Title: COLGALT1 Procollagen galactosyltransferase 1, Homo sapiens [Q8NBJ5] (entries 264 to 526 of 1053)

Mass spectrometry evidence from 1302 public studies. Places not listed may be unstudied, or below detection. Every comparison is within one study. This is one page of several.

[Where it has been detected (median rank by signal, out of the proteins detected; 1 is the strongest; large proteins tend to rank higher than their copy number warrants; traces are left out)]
* Huh7 cells; rank 1100 of 7000 (12 studies, middle half 730 to 1200)
* amnion; rank 630 of 2100 (1 study)
* SKOV3-IP1 cells; rank 1100 of 6300 (1 study)
* A431 cells; rank 1100 of 6200 (4 studies, 300 to 1400)
* HT-1080 cells; rank 980 of 5000 (5 studies, 690 to 1700)
* iPSC-derived cardiac cells; rank 1100 of 6800 (1 study)
* MDA-MB-468 cells; rank 1000 of 5600 (5 studies, 800 to 1200)
* occipital artery; rank 900 of 4200 (1 study)
* intermediate monocytes; rank 890 of 4100 (1 study)
* renal proximal tubular epithelial cells (Homo sapiens with BK polyomavirus); rank 1200 of 7500 (1 study)
* HFF-1 cells (Homo sapiens with Monkeypox virus); rank 770 of 3000 (1 study)
* OV81.2 cells; rank 1200 of 7200 (1 study)
* peripheral blood leukemia cells; rank 1000 of 5600 (3 studies, 1000 to 1600)
* HCA2 fibroblasts; rank 620 of 2000 (1 study)
* OE33 cells; rank 940 of 4600 (2 studies, 610 to 1300)
* acute myeloid leukemia cells; rank 920 of 4300 (1 study)
* HFF-1 cells; rank 960 of 4700 (4 studies, 670 to 1200)
* ME-1 cells; rank 1100 of 5800 (1 study)
* MDA-MB-231 cells; rank 900 of 4200 (39 studies, middle half 600 to 1100)
* bone marrow mesenchymal progenitor cells; rank 830 of 3500 (1 study)
* bone marrow stromal cells; rank 750 of 2800 (2 studies, 430 to 1100)
* SK-N-BE(2) cells (Homo sapiens with Human alphaherpesvirus 3); rank 1100 of 5600 (1 study)
* HBEC3-KT cells; rank 970 of 4600 (1 study)
* BT-20 cells; rank 1100 of 6000 (2 studies, 740 to 1500)
* iPSC-derived podocytes; rank 830 of 3400 (1 study)
* ovarian carcinoma; rank 940 of 4400 (1 study)
* Calu-3 cells; rank 1200 of 7400 (2 studies, 760 to 1700)
* HaCaT cells (Homo sapiens with Human alphaherpesvirus 1); rank 1100 of 5800 (1 study)
* NB1 cells; rank 1300 of 8300 (2 studies)
* meibomian gland carcinoma cells; rank 880 of 3800 (1 study)
* KM12 cells; rank 1100 of 5500 (2 studies, 810 to 1300)
* LS180 cells; rank 1500 of 11000 (1 study)
* pancreatic cancer cells; rank 1100 of 6300 (3 studies, 610 to 1200)
* SNU-387 cells; rank 1200 of 6300 (2 studies, 760 to 1500)
* renal proximal tubular epithelial cells; rank 1300 of 7500 (1 study)
* JJN-3 cells; rank 1300 of 8400 (1 study)
* HK-2 cells; rank 1000 of 4600 (2 studies, 660 to 1300)
* HLE-B3 cells; rank 1000 of 4600 (1 study)
* skull; rank 950 of 4200 (2 studies, 920 to 990)
* NT2 cells; rank 1100 of 6100 (2 studies, 1100 to 1200)
* lung microvascular endothelial cells; rank 1000 of 4600 (1 study)
* dental pulp stem cells; rank 980 of 4400 (1 study)
* SK-MEL-2 cells; rank 1200 of 6600 (1 study)
* vertebra; rank 1100 of 5700 (1 study)
* A549 cells (Homo sapiens with Human adenovirus C serotype 5); rank 1100 of 5600 (1 study)
* LP-1 cells; rank 1300 of 8100 (1 study)
* cytotrophoblast progenitor cells; rank 810 of 2900 (1 study)
* WM239A cells; rank 1300 of 7200 (1 study)
* K562 cells; rank 1200 of 5900 (23 studies, middle half 750 to 1700)
* RT-112 cells; rank 770 of 2600 (2 studies, 750 to 780)
* pelvis bone marrow; rank 1100 of 5500 (1 study)
* SGBS preadipocytes; rank 770 of 2600 (1 study)
* testicular peritubular cells; rank 770 of 2600 (2 studies, 640 to 900)
* BEAS-2B cells; rank 1100 of 5100 (2 studies, 930 to 1300)
* OCI-AML5 cells; rank 1200 of 5900 (1 study)
* 786-O cells; rank 620 of 1600 (3 studies, 64 to 700)
* THP-1 cells (Homo sapiens with Mycobacterium marinum); rank 850 of 3100 (1 study)
* embryoid bodies; rank 1300 of 7200 (1 study)
* Calu-3 cells (Homo sapiens with Severe acute respiratory syndrome coronavirus 2); rank 1300 of 7400 (4 studies, 840 to 1700)
* HAP1 cells; rank 1300 of 7000 (12 studies, middle half 1000 to 1500)
* UM-UC-3 cells; rank 1000 of 4100 (2 studies, 640 to 1400)
* skeletal muscle myotubes; rank 910 of 3400 (2 studies, 730 to 1100)
* KGN cells; rank 1000 of 4100 (3 studies, 760 to 1200)
* Huh7 cells (Homo sapiens with Severe acute respiratory syndrome coronavirus 2); rank 1200 of 5900 (2 studies, 1000 to 1400)
* pelvis; rank 1200 of 5400 (1 study)
* SU.86.86 cells; rank 1400 of 7900 (1 study)
* enteroids; rank 1200 of 6300 (1 study)
* A549 cells (Homo sapiens with Simian adenovirus Y25 with Severe acute respiratory syndrome coronavirus 2); rank 1300 of 6400 (1 study)
* coronary artery smooth muscle cells; rank 940 of 3600 (2 studies, 730 to 1200)
* monocyte-derived dendritic cells; rank 720 of 2100 (1 study)
* neuroepithelial stem cells; rank 900 of 3200 (1 study)
* SiHa cells (Homo sapiens with Human papillomavirus type 16); rank 990 of 3900 (1 study)
* urothelial cells; rank 1400 of 7500 (1 study)
* bone marrow leukemic blasts; rank 740 of 2200 (1 study)
* intestine; rank 810 of 2600 (1 study)
* AML cells; rank 1200 of 5800 (4 studies, 830 to 2100)
* peripheral blood AML blasts; rank 1200 of 5500 (1 study)
* iPSC-derived skeletal muscle cells; rank 540 of 1200 (1 study)
* KM12L4a cells; rank 1200 of 5600 (1 study)
* mature monocyte-derived dendritic cells; rank 990 of 3800 (1 study)
* NCI-H2030 cells; rank 1200 of 5600 (2 studies, 820 to 1600)
* induced neurons; rank 1300 of 6700 (4 studies, 1200 to 2100)
* urothelial cells (Homo sapiens with BK polyomavirus); rank 1400 of 7500 (1 study)
* mature monocyte-derived dendritic cells (Homo sapiens with human herpesvirus 1); rank 1000 of 3800 (1 study)
* medulloblastoma tumor; rank 1500 of 8300 (1 study)
* QH cells; rank 980 of 3500 (1 study)
* skin fibroblasts; rank 1000 of 4100 (9 studies, middle half 520 to 1400)
* A549-hACE2 cells; rank 1300 of 6700 (1 study)
* embryo; rank 570 of 1200 (1 study)
* A549-hACE2 cells (Homo sapiens with Severe acute respiratory syndrome coronavirus 2); rank 1400 of 6700 (1 study)
* 293T cells (Homo sapiens with Severe acute respiratory syndrome coronavirus 2); rank 1400 of 7600 (1 study)
* OCI-AML3 cells; rank 1100 of 4300 (3 studies, 1000 to 2000)
* U2OS cells; rank 1100 of 4800 (20 studies, middle half 780 to 1300)
* monocyte-derived mature dendritic cells (Homo sapiens with Human alphaherpesvirus 1); rank 1000 of 3900 (1 study)
* SK-N-SH cells; rank 950 of 3300 (1 study)
* SK-N-SH cells (Homo sapiens with Japanese encephalitis virus); rank 940 of 3200 (1 study)
* Caki-1 cells; rank 780 of 2200 (3 studies, 710 to 940)
* Mast97 cells; rank 1600 of 8700 (1 study)
* HaCaT cells; rank 1200 of 4900 (6 studies, 1100 to 1300)
* subcutaneous adipose tissue; rank 1100 of 3900 (3 studies, 660 to 2200)
* T-REx-293 cells; rank 1400 of 7100 (2 studies, 1300 to 1500)
* ECRF24 cells; rank 960 of 3300 (1 study)
* Merkel cell carcinoma xenograft tumor (Homo sapiens with Mus musculus); rank 1700 of 11000 (1 study)
* SK-OV-3 cells; rank 1100 of 4400 (4 studies, 860 to 1500)
* MCF10A cells; rank 1100 of 4500 (10 studies, middle half 1000 to 1200)
* SW480 cells; rank 1400 of 6700 (8 studies, middle half 1300 to 1600)
* glioma stem cells; rank 1400 of 7000 (3 studies, 850 to 2000)
* A549 cells; rank 1300 of 6300 (27 studies, middle half 1200 to 1800)
* HEK293 cells; rank 1300 of 6000 (46 studies, middle half 1000 to 1700)
* cartilage chondrocytes; rank 940 of 3100 (1 study)
* SK-HEP-1 cells; rank 1000 of 3600 (1 study)
* cardiac microtissue; rank 980 of 3300 (1 study)
* LNCaP AI cells; rank 1400 of 6700 (1 study)
* A673 cells; rank 1300 of 5900 (2 studies)
* coronary artery endothelial cells; rank 1100 of 3900 (4 studies, 740 to 1200)
* oral squamous cell carcinoma; rank 1200 of 4600 (1 study)
* JHOC-5 cells; rank 1400 of 6900 (2 studies, 1400 to 1500)
* imBMEP-A cells; rank 1000 of 3500 (1 study)
* UPMD2 cells; rank 970 of 3200 (1 study)
* PC-3 and PC-3M cells; rank 890 of 2600 (1 study)
* articular cartilage; rank 1100 of 3800 (2 studies, 430 to 1700)
* HCT116 cells; rank 1300 of 5400 (32 studies, middle half 1000 to 1600)
* BLM cells; rank 1500 of 7700 (1 study)
* lung tumor; rank 1200 of 4700 (5 studies, 780 to 1900)
* HSC-6 cells; rank 1000 of 3200 (1 study)
* pancreatic tumor; rank 1300 of 5100 (4 studies, 1100 to 1600)
* SK-N-SH cells (Homo sapiens with Severe acute respiratory syndrome coronavirus 2); rank 1200 of 4600 (1 study)
* KCNR cells; rank 1600 of 8700 (1 study)
* gingival epithelial cells; rank 590 of 1100 (1 study)
* bile duct; rank 1200 of 4600 (1 study)
* hTERT RPE-1 cells; rank 1500 of 7100 (3 studies, 1200 to 2000)
* LS1034 cells; rank 1600 of 7900 (1 study)
* monocyte-derived mature dendritic cells; rank 1100 of 3900 (1 study)
* LM2 cells; rank 1500 of 7400 (1 study)
* AGS cells; rank 1300 of 5300 (3 studies, 1200 to 1300)
* SK-N-SH cells (Homo sapiens with West Nile virus); rank 1000 of 3200 (1 study)
* primary hepatocytes; rank 1300 of 5400 (2 studies, 1100 to 1500)
* foreskin fibroblasts; rank 980 of 3000 (3 studies, 510 to 1200)
* SIG-M5 cells; rank 1400 of 5800 (1 study)
* HepAD38 cells; rank 1200 of 4400 (1 study)
* pancreatic neuroendocrine neoplasm; rank 1500 of 7000 (1 study)
* rectal cancer; rank 1100 of 4000 (1 study)
* Caco-2 cells (Homo sapiens with Severe acute respiratory syndrome coronavirus 2); rank 1300 of 5100 (4 studies, 1200 to 1500)
* RERF-LC-KJ cells; rank 1000 of 3300 (1 study)
* skeletal muscle organoids; rank 550 of 920 (1 study)
* internal thoracic artery endothelial cells; rank 1000 of 3000 (1 study)
* monocyte-derived mature dendritic cells (Homo sapiens with Human alphaherpesvirus 2); rank 1100 of 3900 (1 study)
* Caki-2 cells; rank 1000 of 3300 (1 study)
* MUTZ-3 cells; rank 1200 of 4200 (1 study)
* thoracic aorta; rank 1500 of 6800 (1 study)
* WM-266-4 cells; rank 910 of 2500 (1 study)
* gingival fibroblasts (Homo sapiens with Human alphaherpesvirus 1); rank 1300 of 5200 (1 study)
* hESC-derived organoids; rank 1600 of 7200 (1 study)
* craniopharyngioma; rank 1100 of 3600 (1 study)
* Ishikawa cells; rank 1400 of 5400 (2 studies, 1100 to 1600)
* WPMY-1 cells; rank 1000 of 3100 (1 study)
* Panc-1 cells; rank 1500 of 6200 (6 studies, 420 to 2000)
* LX-2 cells; rank 1600 of 7300 (2 studies, 1300 to 1900)
* colon organoids; rank 1400 of 5400 (2 studies, 1100 to 1600)
* DU145 cells; rank 1500 of 6200 (2 studies, 1400 to 1600)
* MNT-1 cells; rank 1400 of 5800 (2 studies, 1200 to 1600)
* KBM-7 cells; rank 1600 of 7500 (1 study)
* SCaBER cells; rank 1400 of 5400 (1 study)
* low-grade serous ovarian carcinoma cell lines; rank 1400 of 5500 (1 study)
* medulloblastoma; rank 1700 of 7700 (2 studies, 1400 to 1900)
* SCC13 cells; rank 1200 of 4400 (1 study)
* breast tumor; rank 1200 of 4100 (7 studies, 590 to 1700)
* DLD-1 cells; rank 1200 of 3800 (9 studies, middle half 1100 to 1300)
* mature monocyte-derived dendritic cells (Homo sapiens with human herpesvirus 2); rank 1200 of 3800 (1 study)
* MDA-MB-231-LM2 cells; rank 1400 of 5600 (1 study)
* leukemic stem/progenitor cells; rank 1700 of 7800 (1 study)
* SCC61 cells; rank 1100 of 3300 (1 study)
* 143B cells; rank 1300 of 4500 (1 study)
* head and neck squamous cell carcinoma tumor; rank 1800 of 9200 (1 study)
* placenta; rank 760 of 1600 (3 studies, 560 to 1400)
* LM3 cells; rank 1400 of 5300 (1 study)
* Caco-2 cells; rank 1300 of 4900 (6 studies, 1200 to 1700)
* midbrain organoids; rank 1500 of 6300 (1 study)
* Ewing sarcoma xenograft tumors (Homo sapiens with Mus musculus); rank 1400 of 5600 (1 study)
* LNCaP cells; rank 1500 of 6000 (7 studies, 800 to 2700)
* placental villi (Homo sapiens with Zika virus); rank 1100 of 3200 (1 study)
* metastatic tumor; rank 880 of 2100 (1 study)
* HEK293A cells; rank 1300 of 4400 (1 study)
* RMG-1 cells; rank 970 of 2500 (1 study)
* SK-MEL-147 cells; rank 1700 of 8000 (1 study)
* SW1990 cells; rank 1600 of 7000 (1 study)
* epidermis of skin equivalent; rank 1200 of 3700 (1 study)
* MEG-01 cells; rank 1700 of 7300 (2 studies, 1000 to 2300)
* 22Rv1 cells; rank 1400 of 5100 (8 studies, middle half 1100 to 1900)
* RS4;11 cells; rank 1500 of 5800 (1 study)
* iPSC-derived neuronal cells; rank 1700 of 7600 (1 study)
* placental villi; rank 1100 of 3200 (1 study)
* epidermal keratinocytes; rank 1100 of 3400 (2 studies, 640 to 1600)
* SET-2 cells; rank 1500 of 5900 (1 study)
* OPM-2 cells; rank 1800 of 8100 (1 study)
* ovarian tumor; rank 1700 of 7300 (3 studies, 1100 to 1700)
* Expi293F cells; rank 1100 of 3400 (1 study)
* gastric tumor tissue; rank 760 of 1500 (1 study)
* fibroblastic foci; rank 880 of 2000 (2 studies, 720 to 1000)
* CD34+ hematopoietic stem/progenitor cells; rank 1600 of 7000 (1 study)
* maternal-fetal contact region; rank 690 of 1200 (1 study)
* Hs68 cells; rank 670 of 1200 (1 study)
* patient-derived tumoroids; rank 1600 of 6600 (1 study)
* HEK293T cells; rank 1400 of 5300 (46 studies, middle half 1100 to 1700)
* ERα-CALUX cells; rank 1400 of 4700 (1 study)
* brown adipocytes; rank 1100 of 3100 (1 study)
* liver metastasis; rank 1700 of 7000 (1 study)
* KURAMOCHI cells; rank 1400 of 5100 (1 study)
* CaOV3 cells; rank 1400 of 5000 (1 study)
* trophectoderm-like cells; rank 1900 of 8600 (1 study)
* iPS cells; rank 1700 of 7100 (2 studies, 1100 to 2300)
* organotypic epidermis; rank 1700 of 6700 (1 study)
* PeTa cells; rank 1200 of 3700 (1 study)
* breast; rank 1600 of 5900 (3 studies, 920 to 1800)
* C3A cells; rank 1200 of 3400 (1 study)
* SH-SY5Y cells; rank 1700 of 7300 (14 studies, middle half 1400 to 2200)
* menstrual blood-derived mesenchymal stem cells; rank 730 of 1300 (1 study)
* pancreatic tumor stroma; rank 890 of 1900 (1 study)
* Panc 10.05 cells; rank 1500 of 5500 (1 study)
* colon; rank 1400 of 4400 (6 studies, 1200 to 2000)
* skin organoid epidermis; rank 1700 of 7100 (1 study)
* breast cell lines; rank 1000 of 2300 (1 study)
* bronchial epithelial cells; rank 1400 of 4600 (2 studies, 1000 to 1800)
* HT-29 cells; rank 1700 of 7100 (6 studies, 1300 to 1800)
* H4 neuroglioma cells; rank 1200 of 3500 (1 study)
* melanoma tumor; rank 1100 of 2700 (1 study)
* K029A cells; rank 1700 of 6600 (1 study)
* cerebral organoids; rank 1600 of 5700 (8 studies, middle half 1200 to 2000)
* HPDE cells; rank 1000 of 2500 (1 study)
* dermis; rank 1000 of 2500 (2 studies, 580 to 1500)
* RKO cells; rank 1500 of 5200 (9 studies, middle half 1100 to 1800)
* hepatic progenitor cells; rank 1200 of 3400 (1 study)
* colorectal cancer organoids; rank 1700 of 6300 (2 studies, 1100 to 2200)
* Capan-2 cells; rank 1000 of 2400 (3 studies, 660 to 1400)
* neuroblastoma cells; rank 1300 of 3800 (1 study)
* A549 cells (Homo sapiens with Influenza A virus); rank 1800 of 7100 (4 studies, 1300 to 2000)
* liver spheroids; rank 1600 of 5900 (1 study)
* 293T cells; rank 1600 of 5400 (2 studies, 1400 to 1700)
* A1847 cells; rank 1400 of 4400 (1 study)
* HMy2.C1R cells; rank 1900 of 7700 (1 study)
* colorectal tumor; rank 1400 of 4000 (5 studies, 790 to 1800)
* jejunal enteroids; rank 1700 of 6700 (1 study)
* CHME3 cells; rank 1300 of 3800 (1 study)
* bone marrow; rank 1300 of 3800 (2 studies, 1300 to 1400)
* A549-ACE2 cells (Homo sapiens with Severe acute respiratory syndrome-related coronavirus); rank 1600 of 5700 (1 study)
* lung alveoli; rank 890 of 1700 (1 study)
* BT40 cells; rank 1500 of 4600 (1 study)
* 451Lu cells; rank 1400 of 4000 (1 study)
* D283 Med cells; rank 2100 of 9600 (1 study)
* peripheral blood mononuclear cells; rank 1700 of 5900 (5 studies, 1300 to 2500)
* endometrial stromal cells; rank 780 of 1300 (1 study)
* SK-N-BE(2)-C cells; rank 1500 of 4700 (1 study)
* 2-cell embryo; rank 1700 of 6100 (1 study)
* CD34+ bone marrow cells; rank 1400 of 4100 (1 study)
* prostate cancer organoids; rank 1800 of 7100 (1 study)
* OVCAR-8 cells; rank 1700 of 6000 (3 studies, 1500 to 1900)
* LN-229 cells; rank 1200 of 2900 (1 study)
* synovial fibroblasts; rank 1700 of 6000 (1 study)
* HEL92.1.7 cells; rank 1700 of 5800 (1 study)
* NCI-H929 cells; rank 2000 of 8500 (1 study)
* OVCAR-3 cells; rank 2100 of 8700 (2 studies)
* diffuse intrinsic pontine glioma cells; rank 1300 of 3300 (1 study)
* Ramos cells; rank 1700 of 5500 (4 studies, 1100 to 2800)